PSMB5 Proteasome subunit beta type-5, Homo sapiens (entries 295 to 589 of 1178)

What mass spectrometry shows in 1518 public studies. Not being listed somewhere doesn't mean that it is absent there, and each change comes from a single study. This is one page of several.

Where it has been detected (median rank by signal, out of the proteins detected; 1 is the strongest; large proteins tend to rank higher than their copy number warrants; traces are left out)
Hs68 cells  no. 380 of 1200 (1 study)
breast cell lines  no. 540 of 2300 (1 study)
C-28/I2 cells  no. 700 of 3800 (1 study)
KCNR cells  no. 1100 of 8700 (1 study)
induced hepatocytes  no. 860 of 5900 (1 study)
skin fibroblasts  no. 690 of 3800 (7 studies, 400 to 1900)
ES-2 cells  no. 780 of 4800 (1 study)
SK-N-SH cells  no. 650 of 3300 (1 study)
HepG2 cells  no. 860 of 5800 (21 studies, middle half 650 to 1100)
LN-229 cells  no. 500 of 2000 (2 studies, 430 to 570)
Huh7 cells (Homo sapiens with Zika virus)  no. 480 of 1800 (1 study)
MEG-01 cells  no. 970 of 7300 (2 studies, 590 to 1400)
KM12C cells  no. 940 of 6800 (1 study)
gastric cancer cell lines  no. 990 of 7500 (1 study)
NT2 cells  no. 890 of 6100 (2 studies, 420 to 1400)
NCI-H1650 cells  no. 660 of 3300 (1 study)
MO3.13 cells  no. 490 of 1800 (4 studies, 310 to 910)
1411H cells  no. 530 of 2100 (1 study)
Ishikawa cells  no. 850 of 5400 (2 studies, 550 to 1100)
MDA-MB-231 cells  no. 740 of 4100 (40 studies, middle half 600 to 1100)
glioblastoma cells  no. 820 of 5000 (6 studies, 710 to 2500)
type 1 skeletal muscle fibers  no. 500 of 1900 (1 study)
liver endothelial cells  no. 1100 of 8400 (1 study)
articular cartilage  no. 720 of 3800 (2 studies, 330 to 1100)
HaCaT cells  no. 580 of 2500 (9 studies, middle half 580 to 1000)
cortical neurons  no. 540 of 2200 (1 study)
pancreatic ductal adenocarcinoma xenograft (Homo sapiens with Mus musculus)  no. 620 of 2800 (1 study)
MRC-5 cells (Homo sapiens with Simian adenovirus Y25 with Severe acute respiratory syndrome coronavirus 2)  no. 900 of 5900 (1 study)
iPSC-derived cardiomyocytes  no. 800 of 4600 (8 studies, middle half 590 to 970)
3D intestinal model (Homo sapiens with Entamoeba histolytica)  no. 410 of 1200 (1 study)
HFFF-TERT fibroblasts (Homo sapiens with Vaccinia virus)  no. 980 of 6900 (2 studies, 950 to 1000)
hTERT RPE-1 cells  no. 990 of 7100 (3 studies, 630 to 1800)
dental pulp stem cells  no. 780 of 4400 (1 study)
KURAMOCHI cells  no. 840 of 5100 (1 study)
skeletal muscle fibers  no. 520 of 2000 (7 studies, 430 to 780)
JeKo-1 cells  no. 880 of 5500 (1 study)
HUVEC-CS cells  no. 910 of 5900 (1 study)
SK-MEL-239 cells  no. 810 of 4700 (1 study)
UT-7 cells  no. 910 of 5900 (1 study)
lung endothelial cells  no. 1100 of 8500 (1 study)
U2OS cells  no. 840 of 5000 (19 studies, middle half 590 to 1000)
cultured adipocytes  no. 920 of 6000 (1 study)
foreskin fibroblasts  no. 650 of 3000 (3 studies, 480 to 2100)
1321N1 cells  no. 1200 of 11000 (1 study)
Caco-2 cells (Homo sapiens with Severe acute respiratory syndrome coronavirus 2)  no. 850 of 5100 (4 studies, 280 to 1300)
A375R cells  no. 900 of 5600 (1 study)
arterial media  no. 310 of 670 (1 study)
bone marrow reticulocytes  no. 500 of 1700 (1 study)
astrocytes  no. 760 of 4000 (3 studies, 360 to 960)
internal thoracic artery endothelial cells  no. 660 of 3000 (1 study)
RD cells (Homo sapiens with Enterovirus A71)  no. 620 of 2600 (1 study)
luminal progenitor cells  no. 930 of 5800 (1 study)
HFFF-TERT fibroblasts  no. 1000 of 6900 (2 studies, 930 to 1100)
ABC-1 cells  no. 700 of 3300 (1 study)
HT-29 cells  no. 1000 of 7100 (6 studies, 530 to 3300)
blood outgrowth endothelial cells  no. 1100 of 8300 (1 study)
epidermis  no. 560 of 2100 (4 studies, 280 to 1200)
H1975 cells  no. 680 of 3000 (1 study)
Calu-3 cells (Homo sapiens with Severe acute respiratory syndrome coronavirus 2)  no. 1100 of 7400 (4 studies, 480 to 2000)
enteroids  no. 990 of 6300 (1 study)
SaOS-2 cells  no. 910 of 5400 (2 studies, 760 to 1100)
Kasumi-1 cells  no. 830 of 4500 (3 studies, 700 to 990)
iPSC-derived retinal pigment epithelium  no. 1100 of 7600 (1 study)
bile  no. 560 of 2000 (2 studies, 310 to 810)
HK-2 cells (Homo sapiens with Severe acute respiratory syndrome coronavirus 2)  no. 820 of 4300 (1 study)
bone marrow mesenchymal progenitor cells  no. 730 of 3500 (1 study)
follicular fluid  no. 390 of 980 (1 study)
SK-HEP-1 cells  no. 760 of 3600 (1 study)
ACHN cells  no. 740 of 3400 (1 study)
A549-hACE2 cells (Homo sapiens with Severe acute respiratory syndrome coronavirus 2)  no. 1000 of 6700 (1 study)
A549-hACE2 cells  no. 1000 of 6700 (1 study)
myotubes  no. 640 of 2500 (3 studies, 340 to 1100)
AGS cells  no. 920 of 5300 (3 studies, 650 to 1200)
retina  no. 810 of 4100 (2 studies, 400 to 1200)
TIG-3 cells  no. 1000 of 6700 (1 study)
Huh7 cells (Homo sapiens with MERS coronavirus)  no. 1100 of 6900 (1 study)
patient-derived tumoroids  no. 1000 of 6600 (1 study)
mammary xenograft tumor (Homo sapiens with Mus musculus)  no. 1200 of 8100 (1 study)
EGI-1 cells  no. 970 of 5800 (1 study)
kidney endothelial cells  no. 1200 of 8500 (1 study)
SK-N-SH cells (Homo sapiens with West Nile virus)  no. 720 of 3200 (1 study)
Huh7 cells (Homo sapiens with Severe acute respiratory syndrome coronavirus 2)  no. 990 of 5900 (2 studies, 940 to 1000)
hCMEC/D3 cells  no. 960 of 5500 (2 studies, 880 to 1000)
BT-549 cells  no. 990 of 5900 (4 studies, 660 to 1600)
intrahepatic cholangiocarcinoma cell lines  no. 660 of 2700 (1 study)
right atrial appendage  no. 810 of 3900 (1 study)
LN-18 cells  no. 620 of 2300 (1 study)
OV231 cells  no. 1100 of 7200 (1 study)
NIH:OVCAR-3 cells  no. 910 of 4900 (1 study)
ECRF24 cells  no. 750 of 3300 (1 study)
C1R cells  no. 620 of 2200 (1 study)
786-O cells  no. 610 of 2200 (1 study)
SK-N-SH cells (Homo sapiens with Severe acute respiratory syndrome coronavirus 2)  no. 890 of 4600 (1 study)
stem cell-derived cerebral organoids  no. 980 of 5600 (1 study)
honeycomb cyst airway  no. 780 of 3500 (1 study)
A549 cells (Homo sapiens with Severe acute respiratory syndrome coronavirus 2)  no. 840 of 4100 (4 studies, 480 to 940)
umbilical vein endothelial cells  no. 850 of 4100 (6 studies, 350 to 1100)
KYSE-270 cells  no. 1200 of 8300 (1 study)
BEAS-2B cells  no. 950 of 5100 (2 studies, 750 to 1100)
iPS cells  no. 770 of 3400 (5 studies, 600 to 820)
T-ALL cells  no. 920 of 4800 (2 studies, 490 to 1300)
stem cell-derived islets  no. 910 of 4700 (1 study)
prostate tumor xenograft  no. 520 of 1500 (1 study)
Ramos cells  no. 890 of 4500 (5 studies, 500 to 1200)
prostate tumor orthograft (Homo sapiens with Mus musculus)  no. 690 of 2700 (1 study)
fibroblasts (Homo sapiens with human cytomegalovirus)  no. 1100 of 6600 (1 study)
Panc-1 cells  no. 1000 of 5600 (8 studies, middle half 710 to 1200)
bone marrow stromal stem cells  no. 810 of 3700 (1 study)
Capan-2 cells  no. 660 of 2400 (3 studies, 570 to 780)
HFFF2 cells  no. 1100 of 6700 (1 study)
HCC827 cells  no. 900 of 4500 (2 studies, 330 to 1500)
Ewing sarcoma xenograft tumors (Homo sapiens with Mus musculus)  no. 1000 of 5600 (1 study)
HL-60 cells  no. 830 of 3800 (5 studies, 270 to 1300)
endothelial colony forming cells  no. 1200 of 8300 (1 study)
ARPE-19 cells  no. 1100 of 6600 (2 studies, 900 to 1300)
cholangiocytes  no. 1200 of 7500 (1 study)
LGG275 astrocytoma cells  no. 980 of 5300 (1 study)
RCC4 cells  no. 1100 of 6300 (1 study)
SUIT-2 cells  no. 650 of 2300 (2 studies, 510 to 790)
diffuse intrinsic pontine glioma cells  no. 690 of 2600 (1 study)
PNT1A cells  no. 990 of 5300 (1 study)
HPDE cells  no. 680 of 2500 (1 study)
UM-UC-3 cells  no. 870 of 4100 (2 studies, 870 to 880)
pancreatic neuroendocrine neoplasm  no. 1100 of 7000 (1 study)
brown adipocytes  no. 750 of 3100 (1 study)
iPSC-derived neural stem cells (Homo sapiens with Dengue virus)  no. 530 of 1500 (1 study)
GP2d cells  no. 1100 of 6200 (1 study)
wound fluid  no. 380 of 750 (1 study)
myospheres  no. 680 of 2500 (1 study)
epidermis of skin equivalent  no. 830 of 3700 (1 study)
coronary artery smooth muscle cells  no. 830 of 3600 (2 studies, 810 to 840)
MNT-1 cells  no. 1000 of 5800 (2 studies, 790 to 1300)
HD-MB03 cells  no. 910 of 4300 (2 studies, 900 to 930)
mesenchymal stem cells  no. 960 of 4800 (4 studies, 510 to 1900)
iPSC-derived cardiac cells  no. 1100 of 6800 (1 study)
pancreatic islets  no. 950 of 4700 (3 studies, 820 to 1200)
iPSC-derived astrocytes (Homo sapiens with JC polyomavirus)  no. 1200 of 7600 (1 study)
left atrium  no. 1000 of 5300 (1 study)
NCI-H1568 cells  no. 1200 of 7200 (1 study)
colorectal cancer organoids  no. 950 of 4600 (4 studies, 270 to 2800)
Caki-1 cells  no. 740 of 2800 (2 studies, 710 to 760)
cytotrophoblast progenitor cells  no. 760 of 2900 (1 study)
left ventricle  no. 1000 of 5000 (5 studies, 800 to 1700)
H226 cells  no. 790 of 3100 (1 study)
HSMM-C3 cells  no. 900 of 4100 (1 study)
pheochromocytoma cells  no. 850 of 3600 (1 study)
left ventricle myocardium  no. 740 of 2700 (2 studies, 450 to 1000)
outer annulus fibrosus  no. 550 of 1500 (1 study)
OVSAHO cells  no. 1000 of 5000 (1 study)
placenta  no. 640 of 2100 (2 studies, 440 to 850)
SK-N-SH cells (Homo sapiens with Japanese encephalitis virus)  no. 800 of 3200 (1 study)
Calu-3 cells  no. 1200 of 7400 (2 studies, 1000 to 1500)
adrenal gland  no. 1100 of 6300 (3 studies, 800 to 1400)
BPH1 cells  no. 570 of 1600 (1 study)
UPMM2 cells  no. 780 of 3000 (1 study)
pelvis  no. 1100 of 5400 (1 study)
Huh7 cells (Homo sapiens with Dengue virus)  no. 620 of 1800 (1 study)
BT12 cells  no. 700 of 2400 (1 study)
SCC-25 cells  no. 820 of 3300 (1 study)
bone marrow mesenchymal stromal cells  no. 1000 of 4800 (2 studies, 830 to 1200)
BT-20 cells  no. 1100 of 6000 (2 studies, 540 to 1700)
Huh7 cells (Homo sapiens with Poliovirus)  no. 620 of 1800 (1 study)
HCCLM3 cells  no. 1100 of 5800 (1 study)
SNU-C5 cells (Homo sapiens with Escherichia coli)  no. 1400 of 9100 (1 study)
HEL92.1.7 cells  no. 1100 of 5800 (1 study)
synovial fibroblasts  no. 930 of 4100 (2 studies, 460 to 1400)
infected red blood cells (Plasmodium falciparum with Homo sapiens)  no. 640 of 1900 (1 study)
ACH-3P cells  no. 750 of 2600 (1 study)
SIG-M5 cells  no. 1100 of 5800 (1 study)
brain  no. 1000 of 4700 (5 studies, 600 to 1700)
skin  no. 810 of 2900 (12 studies, middle half 600 to 1500)
CHP-212 cells  no. 650 of 1900 (1 study)
bone marrow stromal cells  no. 790 of 2800 (2 studies, 340 to 1200)
kidney tubular epithelial cells  no. 1400 of 9200 (1 study)
cerebellum  no. 920 of 3700 (4 studies, 660 to 1700)
right atrium  no. 1100 of 5200 (2 studies, 1000 to 1200)
bladder cancer cell lines  no. 1000 of 4900 (1 study)
LM3 cells  no. 1100 of 5300 (1 study)
skeletal muscle organoids  no. 460 of 920 (1 study)
iPSC-derived astrocytes  no. 1200 of 6800 (4 studies, 730 to 1600)
KM12 cells  no. 1100 of 5500 (2 studies, 900 to 1300)
subcutaneous adipose tissue  no. 840 of 3100 (4 studies, 420 to 2100)
SUP-T1 cells  no. 780 of 2700 (2 studies, 740 to 830)
ovarian tumor  no. 1300 of 7300 (3 studies, 880 to 2400)
MCF10A cells  no. 880 of 3400 (11 studies, middle half 580 to 1100)
UPMM3 cells  no. 860 of 3200 (1 study)
H4 cells  no. 1100 of 5100 (1 study)
QH cells  no. 900 of 3500 (1 study)
cerebral cortex  no. 1000 of 4600 (6 studies, 300 to 2000)
MEL202 R625G-DEG cells  no. 1400 of 7900 (1 study)
rectal cancer  no. 960 of 4000 (1 study)
embryo  no. 530 of 1200 (1 study)
primary hepatocytes  no. 1100 of 4900 (3 studies, 880 to 1400)
HGEK-16 gingival keratinocytes (Homo sapiens with Aggregatibacter aphrophilus)  no. 880 of 3300 (1 study)
sonicate fluid  no. 660 of 1900 (2 studies, 330 to 990)
tubulointerstitium  no. 550 of 1300 (1 study)
SU.86.86 cells  no. 1400 of 7900 (1 study)
AsPC-1 cells  no. 970 of 4000 (3 studies, 450 to 1000)
epidermal keratinocytes  no. 830 of 2900 (3 studies, 260 to 1300)
SNU-C5 cells  no. 1400 of 8000 (1 study)
HFFF-TERT fibroblasts (Homo sapiens with Human betaherpesvirus 5)  no. 1300 of 7000 (2 studies, 1100 to 1400)
HGEK-16 gingival keratinocytes (Homo sapiens with Aggregatibacter actinomycetemcomitans)  no. 890 of 3300 (1 study)
trophoblast stem cells  no. 1100 of 5200 (2 studies, 800 to 1400)
valve interstitial cells  no. 1300 of 7600 (1 study)
HGEK-16 gingival keratinocytes (Homo sapiens with Aggregatibacter aphrophilus with Aggregatibacter actinomycetemcomitans)  no. 890 of 3300 (1 study)
iPSC-derived skeletal muscle cells  no. 530 of 1200 (1 study)
pericytes  no. 1300 of 6500 (1 study)
thoracic aorta  no. 1300 of 6800 (1 study)
endometrium  no. 980 of 4000 (1 study)
kidney organoids  no. 970 of 3800 (2 studies, 820 to 1100)
substantia nigra  no. 1100 of 4800 (3 studies, 740 to 1300)
HFF-1 cells (Homo sapiens with Monkeypox virus)  no. 860 of 3000 (1 study)
iPSC-derived neural stem cells  no. 610 of 1500 (1 study)
Hs 578T cells  no. 1200 of 5600 (2 studies, 1100 to 1200)
A431/CCKBR cells  no. 940 of 3500 (1 study)
AC16 cells (Homo sapiens with Severe acute respiratory syndrome coronavirus 2)  no. 1000 of 4400 (1 study)
RMG-1 cells  no. 800 of 2500 (1 study)
adipose-derived stem cells  no. 880 of 3100 (1 study)
astrocytes (Homo sapiens with Severe acute respiratory syndrome coronavirus 2)  no. 1200 of 5600 (1 study)
3D bone model  no. 920 of 3300 (1 study)
dentate gyrus  no. 1100 of 4900 (1 study)
iris  no. 840 of 2800 (1 study)
alveolar type 2 epithelial cells  no. 810 of 2600 (1 study)
astrocytes (Homo sapiens with Human immunodeficiency virus 1 with Severe acute respiratory syndrome coronavirus 2)  no. 1200 of 5600 (1 study)
hepatocytes  no. 960 of 3500 (7 studies, 660 to 1100)
iPSC-derived neural stem cells (Homo sapiens with Zika virus)  no. 620 of 1500 (1 study)
iPSC-derived neuronal cells  no. 1400 of 7600 (1 study)
interventricular septum  no. 1200 of 5400 (1 study)
meninges  no. 850 of 2800 (2 studies, 670 to 1000)
Hep3B2.1-7 cells  no. 1300 of 6600 (1 study)
skeletal muscle  no. 740 of 2100 (17 studies, middle half 590 to 890)
MRC-5 cells  no. 960 of 3500 (3 studies, 660 to 1400)
A549 cells (Homo sapiens with Simian adenovirus Y25 with Severe acute respiratory syndrome coronavirus 2)  no. 1300 of 6400 (1 study)
ovarian carcinoma  no. 1100 of 4400 (1 study)
renal proximal tubular epithelial cells  no. 1400 of 7500 (1 study)
BeWo b30 cells  no. 1000 of 4000 (1 study)
head and neck squamous cell carcinoma tumor  no. 1600 of 9200 (1 study)
kidney cortex  no. 1100 of 4600 (2 studies, 950 to 1300)
premotor cortex  no. 1000 of 3700 (1 study)
MOLT-4 cells  no. 1200 of 5600 (2 studies)
kidney tubules  no. 1200 of 5000 (1 study)
melanoma tumor  no. 860 of 2700 (1 study)
type 2 skeletal muscle fibers  no. 720 of 1900 (1 study)
pancreatic cancer cell lines  no. 980 of 3500 (1 study)
colon organoids  no. 960 of 3300 (3 studies, 570 to 1000)
podocytes  no. 860 of 2700 (2 studies, 680 to 1000)
WPMY-1 cells  no. 920 of 3100 (1 study)
intestinal epithelial cell monolayers  no. 1200 of 5500 (1 study)
iPSC-derived neural cells  no. 1500 of 8300 (1 study)
HFFF-TERT fibroblasts (Homo sapiens with human cytomegalovirus)  no. 1300 of 5800 (1 study)
renal proximal tubular epithelial cells (Homo sapiens with BK polyomavirus)  no. 1400 of 7500 (1 study)
KGN cells  no. 1100 of 4100 (3 studies, 980 to 1300)
fibroblasts  no. 1300 of 5700 (6 studies, 420 to 1600)
differentiated neural progenitor cells  no. 1300 of 5900 (1 study)
nasal epithelium ALI culture  no. 1100 of 4300 (1 study)
urothelial cells  no. 1400 of 7500 (1 study)
white matter  no. 930 of 3100 (4 studies, 150 to 1800)
mural thrombus  no. 700 of 1700 (1 study)
NCI-H660 cells  no. 1600 of 9500 (1 study)
RH36 cells  no. 1100 of 4300 (1 study)
HSB-2 cells  no. 970 of 3300 (1 study)
H292 cells  no. 690 of 1700 (1 study)
Purkinje cells  no. 980 of 3400 (1 study)
granulosa cells  no. 1100 of 4000 (4 studies, 650 to 1300)
liver  no. 1200 of 4700 (21 studies, middle half 1100 to 1400)
visceral adipose tissue  no. 800 of 2300 (3 studies, 520 to 1000)
RPTEC/TERT1 cells  no. 980 of 3300 (2 studies, 820 to 1100)
testicular peritubular cells  no. 860 of 2600 (2 studies, 710 to 1000)
SD-1 cells  no. 1300 of 5700 (1 study)
iPSC-derived midbrain progenitor cells  no. 1400 of 6700 (1 study)
SK-BR-3 cells  no. 1300 of 5600 (3 studies, 1100 to 1900)
kidney  no. 1000 of 3600 (6 studies, 540 to 1700)
maternal-fetal contact region  no. 590 of 1200 (1 study)
inner limiting membrane  no. 440 of 670 (1 study)
OKF6/TERT1 cells  no. 1100 of 4100 (1 study)
urothelial cells (Homo sapiens with BK polyomavirus)  no. 1500 of 7500 (1 study)
HGEK-16 gingival keratinocytes  no. 950 of 3100 (1 study)
amygdala  no. 710 of 1700 (1 study)
nasal epithelium ALI culture (Homo sapiens with Severe acute respiratory syndrome coronavirus 2)  no. 1100 of 4300 (1 study)
ReN-derived astrocytes  no. 830 of 2300 (1 study)
MDA-MB-231-LM2 cells  no. 1300 of 5600 (1 study)
liver microtissues  no. 630 of 1300 (1 study)
placenta barrier model  no. 1400 of 7000 (1 study)
olfactory bulb  no. 950 of 3000 (2 studies, 800 to 1100)
lymph node perfusate  no. 660 of 1500 (1 study)
THP-1 cells (Homo sapiens with Semliki Forest virus)  no. 1200 of 4900 (1 study)
osteosarcoma cells  no. 1500 of 7100 (1 study)
triple-negative breast cancer cells  no. 830 of 2300 (1 study)
MDA-MB-468 cells  no. 1300 of 5600 (5 studies, 490 to 1600)
prefrontal cortex  no. 1200 of 5100 (2 studies, 660 to 1800)
uterine fluid  no. 860 of 2400 (1 study)
SK-OV-3 cells  no. 1200 of 4400 (4 studies, 290 to 1500)
upper respiratory tract swabs (Homo sapiens with Severe acute respiratory syndrome coronavirus 2)  no. 620 of 1200 (1 study)
HPAC cells  no. 870 of 2400 (3 studies, 560 to 1000)
glomeruli  no. 1000 of 3300 (2 studies, 140 to 1900)